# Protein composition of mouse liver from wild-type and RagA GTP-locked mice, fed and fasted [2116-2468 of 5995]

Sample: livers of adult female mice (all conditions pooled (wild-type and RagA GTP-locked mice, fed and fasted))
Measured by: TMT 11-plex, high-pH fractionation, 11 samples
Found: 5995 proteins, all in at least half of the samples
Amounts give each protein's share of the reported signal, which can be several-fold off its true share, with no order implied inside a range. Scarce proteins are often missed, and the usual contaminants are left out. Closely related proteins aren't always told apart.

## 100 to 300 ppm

| gene | protein |
| --- | --- |
| Abcd1 | ATP-binding cassette sub-family D member 1 |
| Abhd4 | (Lyso)-N-acylphosphatidylethanolamine lipase |
| Ablim1 | Actin-binding LIM protein 1 |
| Acnat1 | Acyl-coenzyme A amino acid N-acyltransferase 1 |
| Acot7 | Cytosolic acyl coenzyme A thioester hydrolase |
| Acot8 | Acyl-coenzyme A thioesterase 8 |
| Adpgk | ADP-dependent glucokinase |
| Alg2 | Alpha-1,3/1,6-mannosyltransferase ALG2 |
| Aprt | Adenine phosphoribosyltransferase |
| Araf | Serine/threonine-protein kinase A-Raf |
| Arpc5l | Actin-related protein 2/3 complex subunit 5-like protein |
| Arvcf | Splicing regulator ARVCF |
| Atp6v0c | V-type proton ATPase 16 kDa proteolipid subunit c |
| Bag4 | BAG family molecular chaperone regulator 4 |
| Bco2 | Carotenoid-cleaving dioxygenase, mitochondrial |
| Cab39 | Calcium-binding protein 39 |
| Capns1 | Calpain small subunit 1 |
| Celf1 | CUGBP Elav-like family member 1 |
| Chkb | Choline/ethanolamine kinase |
| Chm | Rab proteins geranylgeranyltransferase component A 1 |
| Clptm1 | Putative lipid scramblase CLPTM1 |
| Col1a1 | Collagen alpha-1(I) chain |
| Coq3 | Ubiquinone biosynthesis O-methyltransferase, mitochondrial |
| Cox15 | Heme A synthase COX15 |
| Cstf1 | Cleavage stimulation factor subunit 1 |
| Ctsa | Lysosomal protective protein |
| Ctsl | Procathepsin L |
| Dguok | Deoxyguanosine kinase, mitochondrial |
| Drg1 | Developmentally-regulated GTP-binding protein 1 |
| Eif4e | Eukaryotic translation initiation factor 4E |
| Elp3 | Elongator complex protein 3 |
| Erlin2 | Erlin-2 |
| Ermp1 | Endoplasmic reticulum metallopeptidase 1 |
| Ewsr1 | RNA-binding protein EWS |
| Fam136a | Protein FAM136A |
| Galns | N-acetylgalactosamine-6-sulfatase |
| Gcc1 | GRIP and coiled-coil domain-containing protein 1 |
| Ggct | Gamma-glutamylcyclotransferase |
| Gmppb | Mannose-1-phosphate guanylyltransferase catalytic subunit beta |
| H2az2/H2az1 | Histone H2A.V |
| Hectd3 | E3 ubiquitin-protein ligase HECTD3 |
| Hint2 | Adenosine 5'-monophosphoramidase HINT2 |
| Igbp1 | Immunoglobulin-binding protein 1 |
| Inf2 | Inverted formin-2 |
| Ipo9 | Importin-9 |
| Jak1 | Tyrosine-protein kinase JAK1 |
| Kif1c | Kinesin-like protein KIF1C |
| Krt7 | Keratin, type II cytoskeletal 7 |
| L3hypdh | Trans-L-3-hydroxyproline dehydratase |
| Larp4 | La-related protein 4 |
| Lifr | Leukemia inhibitory factor receptor |
| Lrrc40 | Leucine-rich repeat-containing protein 40 |
| Lrrc47 | Leucine-rich repeat-containing protein 47 |
| Mapk1 | Mitogen-activated protein kinase 1 |
| Mdp1 | Magnesium-dependent phosphatase 1 |
| Mif | Macrophage migration inhibitory factor |
| Mindy1 | Ubiquitin carboxyl-terminal hydrolase MINDY-1 |
| Mms19 | MMS19 nucleotide excision repair protein homolog |
| Mon2 | Protein MON2 homolog |
| Mrps23 | Small ribosomal subunit protein mS23 |
| Mrps30 | Large ribosomal subunit protein mL65 |
| Mtss1 | Protein MTSS 1 |
| Myo5b | Unconventional myosin-Vb |
| Nae1 | NEDD8-activating enzyme E1 regulatory subunit |
| Ndst1 | Bifunctional heparan sulfate N-deacetylase/N-sulfotransferase 1 |
| Ndufb6 | NADH dehydrogenase [ubiquinone] 1 beta subcomplex subunit 6 |
| Nek9 | Serine/threonine-protein kinase Nek9 |
| Nmnat1 | Nicotinamide/nicotinic acid mononucleotide adenylyltransferase 1 |
| Nmt2 | Glycylpeptide N-tetradecanoyltransferase 2 |
| Npc1 | NPC intracellular cholesterol transporter 1 |
| Npepl1 | Probable aminopeptidase NPEPL1 |
| Nt5c2 | Cytosolic purine 5'-nucleotidase |
| Nubpl | Iron-sulfur cluster transfer protein NUBPL |
| Osgep | tRNA N6-adenosine threonylcarbamoyltransferase |
| Paf1 | RNA polymerase II-associated factor 1 homolog |
| Pak2 | Serine/threonine-protein kinase PAK 2 |
| Pakap | PALM2-AKAP2 fusion protein |
| Parn | Poly(A)-specific ribonuclease PARN |
| Pdcd4 | Programmed cell death protein 4 |
| Pepd | Xaa-Pro dipeptidase |
| Pfdn5 | Prefoldin subunit 5 |
| Phka1 | Phosphorylase b kinase regulatory subunit alpha, skeletal muscle isoform |
| Phkg2 | Phosphorylase b kinase gamma catalytic chain, liver/testis isoform |
| Pik3r1 | Phosphatidylinositol 3-kinase regulatory subunit alpha |
| Pir | Pirin |
| Plrg1 | Pleiotropic regulator 1 |
| Ppm1f | Protein phosphatase 1F |
| Ppp1r8 | Nuclear inhibitor of protein phosphatase 1 |
| Ppp2r2a | Serine/threonine-protein phosphatase 2A 55 kDa regulatory subunit B alpha isoform |
| Ppp2r5e | Serine/threonine-protein phosphatase 2A 56 kDa regulatory subunit epsilon isoform |
| Ppp4r3a | Serine/threonine-protein phosphatase 4 regulatory subunit 3A |
| Ptgs1 | Prostaglandin G/H synthase 1 |
| Rab21 | Ras-related protein Rab-21 |
| Rab8a | Ras-related protein Rab-8A |
| Rab9a | Ras-related protein Rab-9A |
| Rap1b | Ras-related protein Rap-1b |
| Rapgef4 | Rap guanine nucleotide exchange factor 4 |
| Rasip1 | Ras-interacting protein 1 |
| Rbbp9 | Serine hydrolase RBBP9 |
| Rbm17 | Splicing factor 45 |
| Rbm47 | RNA-binding protein 47 |
| Rbp1 | Retinol-binding protein 1 |
| Rbp4 | Retinol-binding protein 4 |
| Rer1 | Protein RER1 |
| Rmnd1 | Required for meiotic nuclear division protein 1 homolog |
| Rnf20 | E3 ubiquitin-protein ligase BRE1A |
| Rpl14 | Large ribosomal subunit protein eL14 |
| Rps23 | Small ribosomal subunit protein uS12 |
| S100a1 | Protein S100-A1 |
| S100a13 | Protein S100-A13 |
| Sco1 | Protein SCO1 homolog, mitochondrial |
| Sdr42e1 | Short-chain dehydrogenase/reductase family 42E member 1 |
| Sec62 | Translocation protein SEC62 |
| Selenoo | Protein adenylyltransferase SelO, mitochondrial |
| Sephs1 | Selenide, water dikinase 1 |
| Sf3b6 | Splicing factor 3B subunit 6 |
| Sgk2 | Serine/threonine-protein kinase Sgk2 |
| Sh3gl1 | Endophilin-A2 |
| Skt | Sickle tail protein |
| Slc1a2 | Excitatory amino acid transporter 2 |
| Slc27a4 | Long-chain fatty acid transport protein 4 |
| Smarca2 | SWI/SNF-related matrix-associated actin-dependent regulator of chromatin subfamily A member 2 |
| Snx27 | Sorting nexin-27 |
| Srr | Serine racemase |
| Stag1 | Cohesin subunit SA-1 |
| Stag2 | Cohesin subunit SA-2 |
| Stx7 | Syntaxin-7 |
| Sult2a2 | Sulfotransferase 2A2 |
| Syne2 | Nesprin-2 |
| Synj1 | Synaptojanin-1 |
| Tars3 | Threonine--tRNA ligase 2, cytoplasmic |
| Them4 | Acyl-coenzyme A thioesterase THEM4 |
| Tlcd4 | TLC domain-containing protein 4 |
| Tmed9 | Transmembrane emp24 domain-containing protein 9 |
| Tmem14c | Transmembrane protein 14C |
| Tmx2 | Thioredoxin-related transmembrane protein 2 |
| Tnpo3 | Transportin-3 |
| Tollip | Toll-interacting protein |
| Tpd52 | Tumor protein D52 |
| Triobp | TRIO and F-actin-binding protein |
| Ttll12 | Tubulin--tyrosine ligase-like protein 12 |
| Txndc12 | Thioredoxin domain-containing protein 12 |
| Uba3 | NEDD8-activating enzyme E1 catalytic subunit |
| Ube2k | Ubiquitin-conjugating enzyme E2 K |
| Ube4a | Ubiquitin conjugation factor E4 A |
| Ublcp1 | Ubiquitin-like domain-containing CTD phosphatase 1 |
| Ubr2 | E3 ubiquitin-protein ligase UBR2 |
| Ufd1 | Ubiquitin recognition factor in ER-associated degradation protein 1 |
| Usp39 | Ubiquitin carboxyl-terminal hydrolase 39 |
| Wasf2 | Actin-binding protein WASF2 |
| Wdr48 | WD repeat-containing protein 48 |
| Yif1b | Protein YIF1B |
| Zc3h11a | Zinc finger CCCH domain-containing protein 11A |
| Zfr | Zinc finger RNA-binding protein |

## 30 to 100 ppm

| symbol | name |
| --- | --- |
| Aak1 | AP2-associated protein kinase 1 |
| Abcb1a/Abcb1b | ATP-dependent translocase ABCB1 |
| Abcb8 | Mitochondrial potassium channel ATP-binding subunit |
| Actl6a | Actin-like protein 6A |
| Adprh | ADP-ribosylhydrolase ARH1 |
| Afg2a | ATPase family gene 2 protein homolog A |
| Afmid | Kynurenine formamidase |
| Agk | Acylglycerol kinase, mitochondrial |
| Akap13 | A-kinase anchor protein 13 |
| Akap8 | A-kinase anchor protein 8 |
| Alas1 | 5-aminolevulinate synthase, non-specific, mitochondrial |
| Alg5 | Dolichyl-phosphate beta-glucosyltransferase |
| Apoc1 | Apolipoprotein C-I |
| Appl2 | DCC-interacting protein 13-beta |
| Arpc1a | Actin-related protein 2/3 complex subunit 1A |
| Arpc5 | Actin-related protein 2/3 complex subunit 5 |
| Atg5 | Autophagy protein 5 |
| Atp1b3 | Sodium/potassium-transporting ATPase subunit beta-3 |
| Atp5mg | ATP synthase F(0) complex subunit g, mitochondrial |
| Atp6v1d | V-type proton ATPase subunit D |
| B2m | Beta-2-microglobulin |
| B4galnt1 | Beta-1,4 N-acetylgalactosaminyltransferase 1 |
| Bag5 | BAG family molecular chaperone regulator 5 |
| Btf3l4 | Transcription factor BTF3 homolog 4 |
| Camk2d | Calcium/calmodulin-dependent protein kinase type II subunit delta |
| Capza1 | F-actin-capping protein subunit alpha-1 |
| Cbr4 | 3-oxoacyl-[acyl-carrier-protein] reductase |
| Cbx3 | Chromobox protein homolog 3 |
| Ccdc9 | Coiled-coil domain-containing protein 9 |
| Cda | Cytidine deaminase |
| Cdk11b | Cyclin-dependent kinase 11B |
| Cdo1 | Cysteine dioxygenase type 1 |
| Cers2 | Ceramide synthase 2 |
| Cert1 | Ceramide transfer protein |
| Chid1 | Chitinase domain-containing protein 1 |
| Cnpy3 | Protein canopy homolog 3 |
| Coa7 | Cytochrome c oxidase assembly factor 7 |
| Coq6 | Ubiquinone biosynthesis monooxygenase COQ6, mitochondrial |
| Cpsf7 | Cleavage and polyadenylation specificity factor subunit 7 |
| Cstf3 | Cleavage stimulation factor subunit 3 |
| Cyp2d9 | Cytochrome P450 2D9 |
| Cyrib | CYFIP-related Rac1 interactor B |
| Dcaf8 | DDB1- and CUL4-associated factor 8 |
| Dctn4 | Dynactin subunit 4 |
| Ddhd2 | Triacylglycerol hydrolase DDHD2 |
| Ddx27 | Probable ATP-dependent RNA helicase DDX27 |
| Denr | Density-regulated protein |
| Derl1 | Derlin-1 |
| Dhrs7b | Dehydrogenase/reductase SDR family member 7B |
| Dock1 | Dedicator of cytokinesis protein 1 |
| Dtnb | Dystrobrevin beta |
| Dync1li2 | Cytoplasmic dynein 1 light intermediate chain 2 |
| Ecsit | Evolutionarily conserved signaling intermediate in Toll pathway, mitochondrial |
| Eef1e1 | Eukaryotic translation elongation factor 1 epsilon-1 |
| Eif4g3 | Eukaryotic translation initiation factor 4 gamma 3 |
| Eif6 | Eukaryotic translation initiation factor 6 |
| Elp1 | Elongator complex protein 1 |
| Emc4 | ER membrane protein complex subunit 4 |
| Epm2aip1 | EPM2A-interacting protein 1 |
| Epn1 | Epsin-1 |
| Fabp5 | Fatty acid-binding protein 5 |
| Fam162a | Protein FAM162A |
| Fam83h | Protein FAM83H |
| Fam98b | Protein FAM98B |
| Fbxo22 | F-box only protein 22 |
| Fcgr2 | Low affinity immunoglobulin gamma Fc region receptor II |
| Fgl1 | Fibrinogen-like protein 1 |
| Fhip2a | FHF complex subunit HOOK interacting protein 2A |
| Fhod1 | FH1/FH2 domain-containing protein 1 |
| Fn3k | Fructosamine-3-kinase |
| Ganc | Neutral alpha-glucosidase C |
| Gatad2b | Transcriptional repressor p66-beta |
| Gnaq | Guanine nucleotide-binding protein G(q) subunit alpha |
| Gnpnat1 | Glucosamine 6-phosphate N-acetyltransferase |
| H1-2 | Histone H1.2 |
| Hccs | Holocytochrome c-type synthase |
| Hint1 | Adenosine 5'-monophosphoramidase HINT1 |
| Hmbs | Porphobilinogen deaminase |
| Hnmt | Histamine N-methyltransferase |
| Hook2 | Protein Hook homolog 2 |
| Hs1bp3 | HCLS1-binding protein 3 |
| Hsd3b3/Hsd3b6 | 3 beta-hydroxysteroid dehydrogenase/Delta 5-->4-isomerase type 3 |
| Igf2r | Cation-independent mannose-6-phosphate receptor |
| Inhca | Inhibitor of carbonic anhydrase |
| Inpp5b | Type II inositol 1,4,5-trisphosphate 5-phosphatase |
| Itgav | Integrin alpha-V |
| Itprid2 | Protein ITPRID2 |
| Kank2 | KN motif and ankyrin repeat domain-containing protein 2 |
| Lgals1 | Galectin-1 |
| Lpp | Lipoma-preferred partner homolog |
| Lsr | Lipolysis-stimulated lipoprotein receptor |
| Ltn1 | E3 ubiquitin-protein ligase listerin |
| Magi1 | Membrane-associated guanylate kinase, WW and PDZ domain-containing protein 1 |
| Map2k1 | Dual specificity mitogen-activated protein kinase kinase 1 |
| Map3k5 | Mitogen-activated protein kinase kinase kinase 5 |
| Mapk9 | Mitogen-activated protein kinase 9 |
| Mcat | Malonyl-CoA-acyl carrier protein transacylase, mitochondrial |
| Mib1 | E3 ubiquitin-protein ligase MIB1 |
| Mrpl28 | Large ribosomal subunit protein bL28m |
| Mrpl46 | Large ribosomal subunit protein mL46 |
| Mrps10 | Small ribosomal subunit protein uS10m |
| Mrps35 | Small ribosomal subunit protein mS35 |
| Mtch1 | Mitochondrial carrier homolog 1 |
| Naalad2 | N-acetylated-alpha-linked acidic dipeptidase 2 |
| Nanp | N-acylneuraminate-9-phosphatase |
| Ndrg1 | Protein NDRG1 |
| Ndufa3 | NADH dehydrogenase [ubiquinone] 1 alpha subcomplex subunit 3 |
| Ndufb4 | NADH dehydrogenase [ubiquinone] 1 beta subcomplex subunit 4 |
| Ndufb9 | NADH dehydrogenase [ubiquinone] 1 beta subcomplex subunit 9 |
| Ndufs6 | NADH dehydrogenase [ubiquinone] iron-sulfur protein 6, mitochondrial |
| Ngly1 | Peptide-N(4)-(N-acetyl-beta-glucosaminyl)asparagine amidase |
| Niban1 | Protein Niban 1 |
| Nmral1 | NmrA-like family domain-containing protein 1 |
| Npl | N-acetylneuraminate lyase |
| Nt5e | 5'-nucleotidase |
| Odr4 | Protein odr-4 homolog |
| P03987 | Ig gamma-3 chain C region |
| Palmd | Palmdelphin |
| Pard3 | Partitioning defective 3 homolog |
| Pcmtd1 | Protein-L-isoaspartate O-methyltransferase domain-containing protein 1 |
| Pde2a | cGMP-dependent 3',5'-cyclic phosphodiesterase |
| Pdk4 | [Pyruvate dehydrogenase (acetyl-transferring)] kinase isozyme 4, mitochondrial |
| Pfkfb1 | 6-phosphofructo-2-kinase/fructose-2,6-bisphosphatase 1 |
| Pnpla7 | Patatin-like phospholipase domain-containing protein 7 |
| Ppm1g | Protein phosphatase 1G |
| Ppme1 | Protein phosphatase methylesterase 1 |
| Ppp1r10 | Serine/threonine-protein phosphatase 1 regulatory subunit 10 |
| Prorsd1 | Prolyl-tRNA synthetase associated domain-containing protein 1 |
| Ptgr1 | Prostaglandin reductase 1 |
| Ptk2 | Focal adhesion kinase 1 |
| Ptprc | Receptor-type tyrosine-protein phosphatase C |
| Ptrh2 | Peptidyl-tRNA hydrolase 2, mitochondrial |
| Qki | KH domain-containing RNA-binding protein QKI |
| Qsox1 | Sulfhydryl oxidase 1 |
| Rab32 | Ras-related protein Rab-32 |
| Rab43 | Ras-related protein Rab-43 |
| Rad21 | Double-strand-break repair protein rad21 homolog |
| Rad23b | UV excision repair protein RAD23 homolog B |
| Rcc2 | Protein RCC2 |
| Rcn2 | Reticulocalbin-2 |
| Rheb | GTP-binding protein Rheb |
| Rps25 | Small ribosomal subunit protein eS25 |
| Rps26 | Small ribosomal subunit protein eS26 |
| Rptor | Regulatory-associated protein of mTOR |
| Rtf1 | RNA polymerase-associated protein RTF1 homolog |
| Rufy1 | RUN and FYVE domain-containing protein 1 |
| Sap18 | Histone deacetylase complex subunit SAP18 |
| Sarnp | SAP domain-containing ribonucleoprotein |
| Sars2 | Serine--tRNA ligase, mitochondrial |
| Sat2 | Thialysine N-epsilon-acetyltransferase |
| Scamp1 | Secretory carrier-associated membrane protein 1 |
| Sdf4 | 45 kDa calcium-binding protein |
| Seh1l | Nucleoporin SEH1 |
| Serpinf1 | Pigment epithelium-derived factor |
| Sh3glb1 | Endophilin-B1 |
| Sin3a | Paired amphipathic helix protein Sin3a |
| Slc16a1 | Monocarboxylate transporter 1 |
| Slc22a1 | Solute carrier family 22 member 1 |
| Slc22a27 | Solute carrier family 22 member 27 |
| Slc25a25 | Mitochondrial adenyl nucleotide antiporter SLC25A25 |
| Smarcd2 | SWI/SNF-related matrix-associated actin-dependent regulator of chromatin subfamily D member 2 |
| Snap29 | Synaptosomal-associated protein 29 |
| Sra1 | Steroid receptor RNA activator 1 |
| Sri | Sorcin |
| Srsf5 | Serine/arginine-rich splicing factor 5 |
| Stat2 | Signal transducer and activator of transcription 2 |
| Stk38 | Serine/threonine-protein kinase 38 |
| Stx4 | Syntaxin-4 |
| Stx5 | Syntaxin-5 |
| Stxbp2 | Syntaxin-binding protein 2 |
| Sun2 | SUN domain-containing protein 2 |
| Sympk | Symplekin |
| Synrg | Synergin gamma |
| Tcf25 | Ribosome quality control complex subunit TCF25 |
| Tfr2 | Transferrin receptor protein 2 |
| Tfrc | Transferrin receptor protein 1 |
| Tgtp1/Tgtp2 | T-cell-specific guanine nucleotide triphosphate-binding protein 1 |
| Thoc2 | THO complex subunit 2 |
| Tjp3 | Tight junction protein ZO-3 |
| Tmem135 | Transmembrane protein 135 |
| Tmem19 | Transmembrane protein 19 |
| Tmf1 | TATA element modulatory factor |
| Tmx3 | Protein disulfide-isomerase TMX3 |
| Trappc11 | Trafficking protein particle complex subunit 11 |
| Trmt10c | tRNA methyltransferase 10 homolog C |
| Ttc39b | Tetratricopeptide repeat protein 39B |
| Ube2h | Ubiquitin-conjugating enzyme E2 H |
| Ubp1 | Upstream-binding protein 1 |
| Urad | 2-oxo-4-hydroxy-4-carboxy-5-ureidoimidazoline decarboxylase |
| Urah | 5-hydroxyisourate hydrolase |
| Vars2 | Valine--tRNA ligase, mitochondrial |
| Vbp1 | Prefoldin subunit 3 |
| Vnn3 | Vascular non-inflammatory molecule 3 |
| Vps25 | Vacuolar protein-sorting-associated protein 25 |
| Vps51 | Vacuolar protein sorting-associated protein 51 homolog |
| Vps52 | Vacuolar protein sorting-associated protein 52 homolog |
| Wdr91 | WD repeat-containing protein 91 |
| Yars2 | Tyrosine--tRNA ligase, mitochondrial |
| Yes1 | Tyrosine-protein kinase Yes |